Title: Mus musculus Vcpip1 (Deubiquitinating protein VCPIP1) (entries 1 to 159 of 318)

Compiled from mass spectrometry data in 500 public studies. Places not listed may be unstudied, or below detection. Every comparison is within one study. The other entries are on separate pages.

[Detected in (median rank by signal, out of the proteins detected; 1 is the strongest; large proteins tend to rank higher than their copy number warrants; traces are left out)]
  ML-1 cells — no. 360 of 7000 (1 study)
  spleen T cells — no. 360 of 3300 (1 study)
  thalamus — no. 1000 of 8800 (1 study)
  spinal cord neural stem cells — no. 850 of 5400 (1 study)
  B cells — no. 1000 of 6800 (2 studies, 640 to 1400)
  B16-F10 cells — no. 1100 of 7400 (1 study)
  prefrontal cortex — no. 1000 of 5600 (4 studies, 840 to 1900)
  MutuDC cells — no. 1100 of 6400 (1 study)
  E0771 cells — no. 1100 of 6000 (1 study)
  lung fibroblasts — no. 1200 of 7100 (1 study)
  round spermatids — no. 1100 of 6100 (2 studies, 620 to 1600)
  dorsal root ganglion — no. 1300 of 7900 (3 studies, 420 to 2800)
  AML cells — no. 1100 of 5600 (1 study)
  activated CD4+ T cells — no. 980 of 4600 (2 studies, 780 to 1200)
  NSC-34 cells — no. 1200 of 6300 (1 study)
  reticulocytes — no. 680 of 2000 (1 study)
  spermatogonia — no. 1200 of 5900 (2 studies, 970 to 1400)
  frontal cortex — no. 1200 of 5400 (2 studies, 370 to 2000)
  LLC cells — no. 1200 of 5500 (1 study)
  blood progenitor cells — no. 1500 of 8300 (1 study)
  preMegE bone marrow progenitors — no. 1100 of 4200 (1 study)
  B16 cells — no. 1300 of 5600 (1 study)
  spermatocytes — no. 1400 of 7000 (1 study)
  mast cells — no. 1400 of 6600 (1 study)
  embryo head — no. 1500 of 7400 (1 study)
  bone marrow — no. 1400 of 6200 (3 studies, 1200 to 2000)
  spleen B cells — no. 1400 of 5900 (2 studies, 1300 to 1500)
  lymph node T cells — no. 1500 of 7000 (1 study)
  muscle stem cells — no. 1500 of 6900 (1 study)
  Th2 cells — no. 1600 of 7200 (2 studies, 1500 to 1700)
  liver sinusoidal endothelial cells — no. 1500 of 6500 (1 study)
  Th17 cells — no. 1500 of 6000 (1 study)
  fetal liver HSPCs — no. 1200 of 3800 (1 study)
  naive CD8+ T cells — no. 1300 of 4700 (2 studies, 980 to 1700)
  cortical neurons (Mus musculus with West Nile virus) — no. 1400 of 4800 (1 study)
  astrocytes — no. 1700 of 6800 (2 studies, 1400 to 1900)
  preCFU-E bone marrow progenitors — no. 1300 of 4400 (1 study)
  MH22a cells — no. 1600 of 6300 (1 study)
  preosteoclasts — no. 1500 of 5600 (1 study)
  MIN6 cells — no. 1900 of 8300 (1 study)
  late 2-cell embryo — no. 1500 of 5200 (2 studies, 1300 to 1700)
  Ba/F3 cells — no. 1500 of 5300 (2 studies, 1400 to 1700)
  brain — no. 1500 of 5000 (42 studies, middle half 1100 to 2100)
  cerebral cortex — no. 1500 of 5000 (13 studies, middle half 940 to 2100)
  cortical astrocytes — no. 1700 of 6500 (1 study)
  spleen — no. 1800 of 7000 (10 studies, middle half 1300 to 2700)
  MII oocytes — no. 1600 of 5200 (3 studies, 1500 to 2000)
  testis — no. 1700 of 5900 (7 studies, 280 to 2200)
  activated splenocytes — no. 1600 of 5000 (1 study)
  nucleus accumbens — no. 1600 of 5400 (1 study)
  N9 microglia — no. 1800 of 6300 (1 study)
  cortical neurons — no. 1700 of 5500 (7 studies, 580 to 2800)
  4-cell embryo — no. 1400 of 3600 (2 studies)
  hypothalamus — no. 1900 of 6200 (6 studies, 1400 to 2900)
  olfactory bulb — no. 1400 of 3600 (3 studies, 1100 to 2300)
  liver endothelial cells — no. 1500 of 4100 (1 study)
  late 1-cell embryo — no. 1700 of 5200 (2 studies, 1500 to 2000)
  hippocampal neurons — no. 2100 of 7300 (2 studies, 1200 to 2900)
  sciatic nerve — no. 2000 of 6700 (4 studies, 1200 to 3800)
  hippocampus — no. 1600 of 4500 (35 studies, middle half 1300 to 2200)
  dentate gyrus — no. 1700 of 4700 (1 study)
  cortico-hippocampal neurons — no. 1500 of 3800 (1 study)
  cancer-associated fibroblasts — no. 1800 of 5500 (1 study)
  corpus callosum — no. 1800 of 5100 (2 studies, 1600 to 1900)
  8-cell embryo — no. 1500 of 3900 (2 studies, 1500 to 1600)
  activated B cells — no. 2200 of 7800 (2 studies, 2100 to 2300)
  striatum — no. 1900 of 5700 (7 studies, 960 to 2700)
  neural retina — no. 2000 of 6200 (2 studies, 1900 to 2000)
  immortalized bone marrow-derived macrophages — no. 1700 of 4400 (5 studies, 1500 to 2300)
  lung neutrophils — no. 1600 of 4200 (1 study)
  T cells — no. 2000 of 6100 (3 studies, 2000 to 3100)
  gonadal adipose tissue — no. 2000 of 6400 (1 study)
  cytotoxic T cells — no. 2100 of 6600 (5 studies, 1800 to 2400)
  large intestine — no. 2200 of 7300 (1 study)
  bone marrow pro/pre-B cells — no. 1700 of 4200 (1 study)
  1-cell embryo — no. 1300 of 2500 (1 study)
  mixed forebrain culture — no. 1500 of 3300 (1 study)
  skeletal muscle — no. 2100 of 6100 (2 studies, 1800 to 2300)
  monocytic MDSCs — no. 1100 of 1900 (1 study)
  glomeruli — no. 2600 of 9700 (1 study)
  primary neurons — no. 2500 of 9200 (1 study)
  posterior presomitic mesoderm — no. 2300 of 7400 (1 study)
  LM3 cells — no. 2000 of 5800 (1 study)
  natural killer cells — no. 1800 of 4600 (1 study)
  midbrain — no. 1900 of 5100 (1 study)
  colon epithelial cells — no. 2300 of 6800 (3 studies, 1200 to 2500)
  anterior presomitic mesoderm — no. 2400 of 7500 (1 study)
  bone marrow-derived macrophages — no. 2200 of 6200 (8 studies, middle half 1500 to 2400)
  BMA3.1A7 cells — no. 2100 of 5500 (1 study)
  CD8+ T cells — no. 2300 of 6600 (13 studies, middle half 2000 to 2600)
  fibroblasts — no. 2300 of 6400 (2 studies, 2100 to 2400)
  somites — no. 2500 of 7500 (1 study)
  ventral tegmental area — no. 1600 of 3200 (1 study)
  bone marrow inflammatory monocytes — no. 2300 of 6700 (1 study)
  embryo — no. 2100 of 5400 (2 studies, 1400 to 2800)
  immortalized macrophages — no. 1700 of 3400 (2 studies, 1300 to 2100)
  lung adenocarcinoma cells — no. 2200 of 5500 (1 study)
  retina — no. 2000 of 4800 (7 studies, 1000 to 3800)
  lineage-negative bone marrow cells — no. 1900 of 4000 (1 study)
  dorsal root ganglion macrophages — no. 1300 of 1900 (1 study)
  bone marrow monocytes — no. 1900 of 4100 (1 study)
  thymus — no. 2600 of 7800 (3 studies, 2000 to 3100)
  intestinal crypts — no. 1800 of 3800 (2 studies, 1400 to 2300)
  bEnd.3 cells — no. 2200 of 5300 (2 studies, 1400 to 3000)
  hepatocytes — no. 2400 of 6600 (3 studies, 1500 to 4500)
  nucleus pulposus — no. 2000 of 4300 (1 study)
  BV-2 cells — no. 2400 of 6200 (3 studies, 1800 to 3100)
  embryonic cerebral cortex — no. 2400 of 6200 (2 studies, 2200 to 2600)
  spinal cord macrophages — no. 2800 of 8400 (1 study)
  NIH-3T3 cells — no. 2200 of 5300 (6 studies, 930 to 2600)
  spinal cord — no. 1800 of 3400 (4 studies, 800 to 2200)
  CD4+ T cells — no. 2600 of 7100 (7 studies, 1900 to 3500)
  neocortex — no. 2200 of 5100 (1 study)
  forebrain — no. 2700 of 7600 (1 study)
  podocytes — no. 2700 of 7400 (1 study)
  cortex — no. 2000 of 4200 (3 studies, 1700 to 2400)
  neural stem cells — no. 2600 of 6500 (2 studies, 2400 to 2800)
  hepatoma cells — no. 3000 of 8600 (1 study)
  Hoxb8-derived neutrophils — no. 2000 of 3900 (1 study)
  small intestine epithelium — no. 2300 of 4900 (1 study)
  cerebellum — no. 2500 of 5700 (8 studies, middle half 1500 to 2700)
  cardiac outflow tract — no. 2600 of 6200 (1 study)
  full-grown oocytes — no. 2000 of 3800 (2 studies, 1800 to 2200)
  iKras PDAC cells — no. 2400 of 5100 (1 study)
  pre-B cells — no. 1800 of 3000 (2 studies, 1700 to 1900)
  mini-oocytes — no. 2600 of 6000 (1 study)
  naive CD4+ T cells — no. 2200 of 4200 (2 studies, 1800 to 2600)
  C2C12 myotubes — no. 2500 of 5400 (2 studies, 730 to 4200)
  pancreas — no. 2800 of 7000 (3 studies, 1400 to 3800)
  RAW264.7 cells — no. 2500 of 5300 (3 studies, 2100 to 2700)
  femur — no. 2700 of 6200 (1 study)
  forearm bone — no. 2800 of 6400 (1 study)
  Hepa 1-6 cells — no. 3100 of 7800 (1 study)
  retinal progenitor cells — no. 2400 of 4700 (1 study)
  Hoxb8 progenitor cells — no. 2400 of 4800 (1 study)
  cultured hippocampal neurons — no. 2300 of 4400 (1 study)
  brain endothelial cells — no. 2800 of 6400 (2 studies, 860 to 4700)
  small intestine — no. 2700 of 6000 (2 studies, 1500 to 3900)
  embryonic fibroblasts — no. 2800 of 6500 (18 studies, middle half 2200 to 3200)
  bone marrow neutrophils — no. 2200 of 4000 (3 studies, 1000 to 2200)
  liver — no. 2600 of 5400 (60 studies, middle half 1800 to 3100)
  pelvis — no. 2800 of 6100 (1 study)
  calvarial osteoblasts — no. 2500 of 4800 (1 study)
  heart — no. 2600 of 5300 (6 studies, 1100 to 4300)
  J774A.1 cells — no. 2700 of 5900 (1 study)
  intestine — no. 3100 of 7600 (3 studies, 3000 to 3500)
  aorta — no. 2500 of 4800 (1 study)
  small cell lung cancer cells — no. 2700 of 5700 (1 study)
  head — no. 2700 of 5800 (1 study)
  Hoxb8-derived macrophages — no. 2600 of 5100 (2 studies, 2300 to 2900)
  pericytes — no. 2600 of 5000 (1 study)
  IMG microglial cells — no. 3200 of 7700 (2 studies, 3000 to 3400)
  CGR8 cells — no. 2800 of 6000 (1 study)
  oocytes — no. 2200 of 3700 (3 studies, 1800 to 2300)
  blood basophils — no. 2200 of 3700 (1 study)
  KPK cells — no. 2200 of 3700 (1 study)
  forebrain excitatory neurons — no. 2500 of 4700 (1 study)
  pancreatic islets — no. 3100 of 7200 (4 studies, 2700 to 4000)
  pluripotent stem cells — no. 3100 of 7000 (1 study)